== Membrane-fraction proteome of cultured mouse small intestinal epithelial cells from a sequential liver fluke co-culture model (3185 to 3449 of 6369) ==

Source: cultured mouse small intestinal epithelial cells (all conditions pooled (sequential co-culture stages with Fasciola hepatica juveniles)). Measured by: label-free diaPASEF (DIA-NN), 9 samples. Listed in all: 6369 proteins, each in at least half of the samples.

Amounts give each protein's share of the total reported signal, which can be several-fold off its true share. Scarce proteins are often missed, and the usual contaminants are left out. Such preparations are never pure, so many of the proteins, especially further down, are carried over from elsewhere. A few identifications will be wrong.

3185. Sdf4 – 45 kDa calcium-binding protein — 39 ppm
3186. Grk6 – G protein-coupled receptor kinase 6 — 39 ppm
3187. Rfc1 – Replication factor C subunit 1 — 39 ppm
3188. Nasp – Nuclear autoantigenic sperm protein — 39 ppm
3189. Ppie – Peptidyl-prolyl cis-trans isomerase E — 39 ppm
3190. Dock9 – Dedicator of cytokinesis protein 9 — 39 ppm
3191. Fbxl2/Fbxl20 – F-box/LRR-repeat protein 2 — 39 ppm
3192. Wasf2 – Actin-binding protein WASF2 — 39 ppm
3193. Ints12 – Integrator complex subunit 12 — 39 ppm
3194. Dnajc2 – DnaJ homolog subfamily C member 2 — 39 ppm
3195. Retreg3 – Reticulophagy regulator 3 — 39 ppm
3196. Abca2 – ATP-binding cassette sub-family A member 2 — 39 ppm
3197. Nudt19 – Acyl-coenzyme A diphosphatase NUDT19 — 39 ppm
3198. Fndc3a – Fibronectin type-III domain-containing protein 3A — 39 ppm
3199. Slc30a1 – Proton-coupled zinc antiporter SLC30A1 — 39 ppm
3200. Pycr1 – Pyrroline-5-carboxylate reductase 1, mitochondrial — 39 ppm
3201. Tle3/Tle4 – Transducin-like enhancer protein 3 — 39 ppm
3202. Sh3glb2 – Endophilin-B2 — 39 ppm
3203. Cpne1 – Copine-1 — 39 ppm
3204. Sec24b – SEC24 homolog B, COPII coat complex component — 39 ppm
3205. Tmpo – Lamina-associated polypeptide 2, isoforms alpha/zeta — 39 ppm
3206. Wdr11 – WD repeat-containing protein 11 — 39 ppm
3207. Ndst1 – Bifunctional heparan sulfate N-deacetylase/N-sulfotransferase 1 — 39 ppm
3208. Rhbdd2 – Rhomboid domain-containing protein 2 — 39 ppm
3209. Scfd2 – Sec1 family domain-containing protein 2 — 39 ppm
3210. Furin – Furin — 39 ppm
3211. Shroom2 – Protein Shroom2 — 39 ppm
3212. Srm – Spermidine synthase — 39 ppm
3213. Stam2 – Signal transducing adapter molecule 2 — 39 ppm
3214. Ncapg – Non-SMC condensin I complex, subunit G — 39 ppm
3215. Gprc5a – Retinoic acid-induced protein 3 — 39 ppm
3216. Rpf1 – Ribosome production factor 1 — 39 ppm
3217. Chac2 – Putative glutathione-specific gamma-glutamylcyclotransferase 2 — 39 ppm
3218. Zc3h15 – Zinc finger CCCH domain-containing protein 15 — 39 ppm
3219. Ncoa5 – Nuclear receptor coactivator 5 — 39 ppm
3220. Arhgef40 – Rho guanine nucleotide exchange factor 40 — 39 ppm
3221. Rint1 – RAD50-interacting protein 1 — 38 ppm
3222. Golga3 – Golgin subfamily A member 3 — 38 ppm
3223. Pip4k2a/Pip4k2b – Phosphatidylinositol 5-phosphate 4-kinase type-2 alpha — 38 ppm
3224. Zfp326 – DBIRD complex subunit ZNF326 — 38 ppm
3225. Vma12 – Vacuolar ATPase assembly protein VMA12 — 38 ppm
3226. Golim4 – Golgi integral membrane protein 4 — 38 ppm
3227. Prpsap1 – Phosphoribosyl pyrophosphate synthase-associated protein 1 — 38 ppm
3228. Dock8 – Dedicator of cytokinesis protein 8 — 38 ppm
3229. Gabarapl2 – Gamma-aminobutyric acid receptor-associated protein-like 2 — 38 ppm
3230. Brd4 – Bromodomain-containing protein 4 — 38 ppm
3231. Elp1 – Elongator complex protein 1 — 38 ppm
3232. C1d – Nuclear nucleic acid-binding protein C1D — 38 ppm
3233. Timp2 – Metalloproteinase inhibitor 2 — 38 ppm
3234. 2900026A02Rik – RIKEN cDNA 2900026A02 gene — 38 ppm
3235. Dcp1a – mRNA-decapping enzyme 1A — 38 ppm
3236. Malsu1 – Mitochondrial assembly of ribosomal large subunit protein 1 — 38 ppm
3237. Abhd5 – 1-acylglycerol-3-phosphate O-acyltransferase ABHD5 — 38 ppm
3238. Ddx20 – Probable ATP-dependent RNA helicase DDX20 — 38 ppm
3239. Dimt1 – Dimethyladenosine transferase — 38 ppm
3240. Asf1a – Histone chaperone ASF1A — 38 ppm
3241. Myo1e – Unconventional myosin-Ie — 38 ppm
3242. Ghdc – GH3 domain-containing protein — 38 ppm
3243. Agrn – Agrin — 38 ppm
3244. Hacd4 – Very-long-chain (3R)-3-hydroxyacyl-CoA dehydratase 4 — 38 ppm
3245. Notch4 – Neurogenic locus notch homolog protein 4 — 38 ppm
3246. Inpp5k – Inositol polyphosphate 5-phosphatase K — 38 ppm
3247. Cwf19l1 – CWF19-like protein 1 — 38 ppm
3248. Ears2 – Nondiscriminating glutamyl-tRNA synthetase EARS2, mitochondrial — 38 ppm
3249. Sec11c – Signal peptidase complex catalytic subunit SEC11C — 38 ppm
3250. Dapk3 – Death-associated protein kinase 3 — 38 ppm
3251. Wdr48 – WD repeat-containing protein 48 — 38 ppm
3252. Mtres1 – Mitochondrial transcription rescue factor 1 — 38 ppm
3253. Mtfr1l – Mitochondrial fission regulator 1-like — 38 ppm
3254. IntS13 – Integrator complex subunit 13 — 38 ppm
3255. Top2a – DNA topoisomerase 2-alpha — 38 ppm
3256. Sort1 – Sortilin — 38 ppm
3257. Stxbp2 – Syntaxin-binding protein 2 — 38 ppm
3258. Ttc7b – Tetratricopeptide repeat protein 7B — 38 ppm
3259. Stk16 – Serine/threonine-protein kinase 16 — 38 ppm
3260. Ndufb7 – NADH dehydrogenase [ubiquinone] 1 beta subcomplex subunit 7 — 38 ppm
3261. Rsu1 – Ras suppressor protein 1 — 38 ppm
3262. Ap3b2/Ap3b1 – AP-3 complex subunit beta-2 — 38 ppm
3263. Csnk1d/Csnk1e – Casein kinase I isoform delta — 38 ppm
3264. Spg21 – Maspardin — 38 ppm
3265. Pbxip1 – Pre-B-cell leukemia transcription factor-interacting protein 1 — 38 ppm
3266. Gigyf2 – GRB10-interacting GYF protein 2 — 38 ppm
3267. Erlec1 – Endoplasmic reticulum lectin 1 — 38 ppm
3268. Tbc1d15 – TBC1 domain family member 15 — 38 ppm
3269. Pno1 – RNA-binding protein PNO1 — 38 ppm
3270. Pak1 – Serine/threonine-protein kinase PAK 1 — 38 ppm
3271. Pex3 – Peroxisomal biogenesis factor 3 — 37 ppm
3272. Arfgap2 – ADP-ribosylation factor GTPase-activating protein 2 — 37 ppm
3273. Papola – Poly(A) polymerase alpha — 37 ppm
3274. Nutf2 – Nuclear transport factor 2 — 37 ppm
3275. Snx5 – Sorting nexin-5 — 37 ppm
3276. S100a11 – Protein S100-A11 — 37 ppm
3277. Stk25 – Serine/threonine-protein kinase 25 — 37 ppm
3278. Arhgap17 – Rho GTPase-activating protein 17 — 37 ppm
3279. Trim25 – E3 ubiquitin/ISG15 ligase TRIM25 — 37 ppm
3280. Anln – Anillin — 37 ppm
3281. Bod1l – Biorientation of chromosomes in cell division protein 1-like 1 — 37 ppm
3282. Wbp11 – WW domain-binding protein 11 — 37 ppm
3283. Riox2 – Ribosomal oxygenase 2 — 37 ppm
3284. Camlg – Guided entry of tail-anchored proteins factor CAMLG — 37 ppm
3285. Tax1bp3 – Tax1-binding protein 3 — 37 ppm
3286. Ccdc6 – Coiled-coil domain-containing protein 6 — 37 ppm
3287. Ogdhl – 2-oxoglutarate dehydrogenase-like, mitochondrial — 37 ppm
3288. Mgat4b – Alpha-1,3-mannosyl-glycoprotein 4-beta-N-acetylglucosaminyltransferase B — 37 ppm
3289. Fli1 – Friend leukemia integration 1 transcription factor — 37 ppm
3290. Myo1d – Unconventional myosin-Id — 37 ppm
3291. Fdx2 – Ferredoxin-2, mitochondrial — 37 ppm
3292. Ppp3ca – Protein phosphatase 3 catalytic subunit alpha — 37 ppm
3293. Filip1l – Filamin A-interacting protein 1-like — 37 ppm
3294. Inpp5a – Inositol polyphosphate-5-phosphatase A — 37 ppm
3295. Rprd2 – Regulation of nuclear pre-mRNA domain-containing protein 2 — 37 ppm
3296. Osbp – Oxysterol-binding protein 1 — 37 ppm
3297. Wdr81 – WD repeat-containing protein 81 — 37 ppm
3298. Grb10 – Growth factor receptor-bound protein 10 — 37 ppm
3299. Mcfd2 – Multiple coagulation factor deficiency protein 2 homolog — 37 ppm
3300. Rmdn1 – Regulator of microtubule dynamics protein 1 — 37 ppm
3301. Slc35a1 – CMP-sialic acid transporter — 37 ppm
3302. Exosc4 – Exosome complex component RRP41 — 37 ppm
3303. Cadm1 – Cell adhesion molecule 1 — 37 ppm
3304. Amacr – Alpha-methylacyl-CoA racemase — 37 ppm
3305. Ric1 – Guanine nucleotide exchange factor subunit RIC1 — 37 ppm
3306. Stx3 – Syntaxin-3 — 37 ppm
3307. Syngr3 – Synaptogyrin-3 — 37 ppm
3308. Bcar1 – Breast cancer anti-estrogen resistance protein 1 — 37 ppm
3309. Mocs1 – Molybdenum cofactor biosynthesis protein 1 — 37 ppm
3310. Cnot2 – CCR4-NOT transcription complex subunit 2 — 37 ppm
3311. Eml4 – Echinoderm microtubule-associated protein-like 4 — 37 ppm
3312. Slc20a1 – Sodium-dependent phosphate transporter 1 — 37 ppm
3313. Wiz – Protein Wiz — 37 ppm
3314. Cox16 – Cytochrome c oxidase assembly protein COX16 homolog, mitochondrial — 37 ppm
3315. Cmss1 – Protein CMSS1 — 36 ppm
3316. Ap1s2 – AP-1 complex subunit sigma-2 — 36 ppm
3317. Mcrip1 – Mapk-regulated corepressor-interacting protein 1 — 36 ppm
3318. Ifitm2 – Interferon-induced transmembrane protein 2 — 36 ppm
3319. Mgrn1 – E3 ubiquitin-protein ligase MGRN1 — 36 ppm
3320. Stau1 – Double-stranded RNA-binding protein Staufen homolog 1 — 36 ppm
3321. Smim12 – Small integral membrane protein 12 — 36 ppm
3322. Sugp1 – SURP and G-patch domain-containing protein 1 — 36 ppm
3323. Yipf6 – Protein YIPF6 — 36 ppm
3324. Cmtr1 – Cap-specific mRNA (nucleoside-2'-O-)-methyltransferase 1 — 36 ppm
3325. Mical2 – [F-actin]-monooxygenase MICAL2 — 36 ppm
3326. Aif1l – Allograft inflammatory factor 1-like — 36 ppm
3327. Acacb/Acaca – Acetyl-CoA carboxylase 2 — 36 ppm
3328. Ern1 – Serine/threonine-protein kinase/endoribonuclease IRE1 — 36 ppm
3329. Ndc1 – Nucleoporin NDC1 — 36 ppm
3330. Lrp5 – Low-density lipoprotein receptor-related protein 5 — 36 ppm
3331. Tns2 – Tensin-2 — 36 ppm
3332. Btd – Biotinidase — 36 ppm
3333. Prodh – Proline dehydrogenase 1, mitochondrial — 36 ppm
3334. Noc3l – Nucleolar complex protein 3 homolog — 36 ppm
3335. Necap2 – Adaptin ear-binding coat-associated protein 2 — 36 ppm
3336. Mtnd1 – NADH-ubiquinone oxidoreductase chain 1 — 36 ppm
3337. Tbl3 – Transducin beta-like protein 3 — 36 ppm
3338. Ehmt1 – Histone-lysine N-methyltransferase EHMT1 — 36 ppm
3339. Dnajb12 – DnaJ homolog subfamily B member 12 — 36 ppm
3340. Elovl1 – Very long chain fatty acid elongase 1 — 36 ppm
3341. Commd9 – COMM domain-containing protein 9 — 36 ppm
3342. Cyp4f17 – Cytochrome P450, family 4, subfamily f, polypeptide 17 — 36 ppm
3343. Arl3 – ADP-ribosylation factor-like protein 3 — 36 ppm
3344. Mfn1 – Mitofusin-1 — 36 ppm
3345. Rnh1 – Ribonuclease inhibitor — 36 ppm
3346. Syne1 – Nesprin-1 — 36 ppm
3347. Galnt4 – Polypeptide N-acetylgalactosaminyltransferase 4 — 36 ppm
3348. Sike1 – Suppressor of IKBKE 1 — 36 ppm
3349. Rpusd4 – Pseudouridylate synthase RPUSD4, mitochondrial — 36 ppm
3350. Ngdn – Neuroguidin — 36 ppm
3351. Mboat7 – Membrane-bound acylglycerophosphatidylinositol O-acyltransferase MBOAT7 — 36 ppm
3352. Nagpa – N-acetylglucosamine-1-phosphodiester alpha-N-acetylglucosaminidase — 36 ppm
3353. Bag3 – BAG family molecular chaperone regulator 3 — 36 ppm
3354. Nit1 – Deaminated glutathione amidase — 36 ppm
3355. Rbms1 – RNA-binding motif, single-stranded-interacting protein 1 — 36 ppm
3356. Parvb – Beta-parvin — 36 ppm
3357. Abhd10 – Palmitoyl-protein thioesterase ABHD10, mitochondrial — 36 ppm
3358. Scyl1 – N-terminal kinase-like protein — 36 ppm
3359. Upp1 – Uridine phosphorylase 1 — 36 ppm
3360. Necap1 – Adaptin ear-binding coat-associated protein 1 — 36 ppm
3361. Ctbs – Di-N-acetylchitobiase — 36 ppm
3362. Elmod2 – ELMO domain-containing protein 2 — 36 ppm
3363. Ccnt1 – Cyclin-T1 — 35 ppm
3364. Ptcd1 – Pentatricopeptide repeat-containing protein 1, mitochondrial — 35 ppm
3365. Ptp4a2 – Protein tyrosine phosphatase type IVA 2 — 35 ppm
3366. Btrc/Fbxw11 – F-box/WD repeat-containing protein 1A — 35 ppm
3367. Cd59a – CD59A glycoprotein — 35 ppm
3368. Rbm34 – RNA-binding protein 34 — 35 ppm
3369. Rpl37 – Large ribosomal subunit protein eL37 — 35 ppm
3370. Tmem147 – BOS complex subunit TMEM147 — 35 ppm
3371. Phf6 – PHD finger protein 6 — 35 ppm
3372. Nefl – Neurofilament light polypeptide — 35 ppm
3373. Ppp2r5d – Serine/threonine-protein phosphatase 2A 56 kDa regulatory subunit — 35 ppm
3374. B3gat3 – Galactosylgalactosylxylosylprotein 3-beta-glucuronosyltransferase 3 — 35 ppm
3375. Nsun4 – 5-cytosine rRNA methyltransferase NSUN4 — 35 ppm
3376. Slc39a13 – Zinc transporter ZIP13 — 35 ppm
3377. Cotl1 – Coactosin-like protein — 35 ppm
3378. Vps36 – Vacuolar protein-sorting-associated protein 36 — 35 ppm
3379. Rps6ka4 – Ribosomal protein S6 kinase alpha-4 — 35 ppm
3380. Rft1 – Man(5)GlcNAc(2)-PP-dolichol translocation protein RFT1 — 35 ppm
3381. Frk – Tyrosine-protein kinase FRK — 35 ppm
3382. Kyat3 – Kynurenine--oxoglutarate transaminase 3 — 35 ppm
3383. Fam171a2 – Protein FAM171A2 — 35 ppm
3384. Hexim1 – Protein HEXIM1 — 35 ppm
3385. Smarce1 – SWI/SNF-related matrix-associated actin-dependent regulator of chromatin subfamily E member 1 — 35 ppm
3386. Psph – Phosphoserine phosphatase — 35 ppm
3387. Pars2 – Probable proline--tRNA ligase, mitochondrial — 35 ppm
3388. Vbp1 – Prefoldin subunit 3 — 35 ppm
3389. Pitpnb – Phosphatidylinositol transfer protein beta isoform — 35 ppm
3390. Pnpla2 – Patatin-like phospholipase domain-containing protein 2 — 35 ppm
3391. Them6 – Protein THEM6 — 35 ppm
3392. Aars2 – Alanine--tRNA ligase, mitochondrial — 35 ppm
3393. She – SH2 domain-containing adapter protein E — 35 ppm
3394. Mgst3 – Glutathione S-transferase 3, mitochondrial — 35 ppm
3395. Vps13a – Intermembrane lipid transfer protein VPS13A — 35 ppm
3396. Dcun1d5 – DCN1-like protein 5 — 35 ppm
3397. Tm2d3 – TM2 domain-containing protein 3 — 35 ppm
3398. Lrrc8a – Volume-regulated anion channel subunit LRRC8A — 35 ppm
3399. Micu2 – Calcium uptake protein 2, mitochondrial — 35 ppm
3400. P3h3 – Prolyl 3-hydroxylase 3 — 35 ppm
3401. Rigi – Antiviral innate immune response receptor RIG-I — 35 ppm
3402. Gm49416 – Predicted gene, 49416 — 35 ppm
3403. Rcc1l – RCC1-like G exchanging factor-like protein — 35 ppm
3404. Itga1 – Integrin alpha-1 — 35 ppm
3405. Dock1 – Dedicator of cytokinesis protein 1 — 34 ppm
3406. Stat1 – Signal transducer and activator of transcription 1 — 34 ppm
3407. Mepce – 7SK snRNA methylphosphate capping enzyme — 34 ppm
3408. Tmc4 – Voltage-gated chloride channel TMC4 — 34 ppm
3409. Tmcc1 – Transmembrane and coiled-coil domains protein 1 — 34 ppm
3410. Osbpl5 – Oxysterol-binding protein-related protein 5 — 34 ppm
3411. Ttyh3 – Protein tweety homolog 3 — 34 ppm
3412. Cul4b – Cullin-4B — 34 ppm
3413. Arap3 – Arf-GAP with Rho-GAP domain, ANK repeat and PH domain-containing protein 3 — 34 ppm
3414. Rfc3 – Replication factor C subunit 3 — 34 ppm
3415. Nop9 – Nucleolar protein 9 — 34 ppm
3416. Ndufb8 – NADH dehydrogenase [ubiquinone] 1 beta subcomplex subunit 8, mitochondrial — 34 ppm
3417. Lig1 – DNA ligase 1 — 34 ppm
3418. Ptpn2 – Tyrosine-protein phosphatase non-receptor type 2 — 34 ppm
3419. Polr1g – DNA-directed RNA polymerase I subunit RPA34 — 34 ppm
3420. Pgm2 – Phosphopentomutase — 34 ppm
3421. Morf4l2 – Mortality factor 4-like protein 2 — 34 ppm
3422. Q8VE95 – UPF0598 protein C8orf82 homolog — 34 ppm
3423. Cul2 – Cullin-2 — 34 ppm
3424. Rad50 – DNA repair protein RAD50 — 34 ppm
3425. Smim8 – Small integral membrane protein 8 — 34 ppm
3426. Pym1 – Partner of Y14 and mago — 34 ppm
3427. Extl2 – Exostosin-like 2 — 34 ppm
3428. Phip – PH-interacting protein — 34 ppm
3429. Wdr77 – Methylosome protein WDR77 — 34 ppm
3430. Ube3c – Ubiquitin-protein ligase E3C — 34 ppm
3431. Ppp4c – Serine/threonine-protein phosphatase 4 catalytic subunit — 34 ppm
3432. Itm2c – Integral membrane protein 2C — 34 ppm
3433. Apool – MICOS complex subunit Mic27 — 34 ppm
3434. Acat2 – Acetyl-CoA acetyltransferase, cytosolic — 34 ppm
3435. Ncaph – Condensin complex subunit 2 — 34 ppm
3436. Nemf – Ribosome quality control complex subunit NEMF — 34 ppm
3437. Sfswap – Splicing factor, suppressor of white-apricot homolog — 34 ppm
3438. Plcb3 – 1-phosphatidylinositol 4,5-bisphosphate phosphodiesterase beta-3 — 34 ppm
3439. Rmc1 – Regulator of MON1-CCZ1 complex — 34 ppm
3440. Cd276 – CD276 antigen — 34 ppm
3441. Polr2h – DNA-directed RNA polymerases I, II, and III subunit RPABC3 — 34 ppm
3442. Comtd1 – Catechol O-methyltransferase domain-containing protein 1 — 34 ppm
3443. Slc44a1 – Choline transporter-like protein 1 — 34 ppm
3444. Hhat – Protein-cysteine N-palmitoyltransferase HHAT — 34 ppm
3445. Dhx8 – ATP-dependent RNA helicase DHX8 — 34 ppm
3446. Samhd1 – Deoxynucleoside triphosphate triphosphohydrolase SAMHD1 — 34 ppm
3447. Pelo – Protein pelota homolog — 34 ppm
3448. Znf326 – DBIRD complex subunit ZNF326 — 34 ppm
3449. Itpripl2 – Inositol 1,4,5-trisphosphate receptor-interacting protein-like 2 — 34 ppm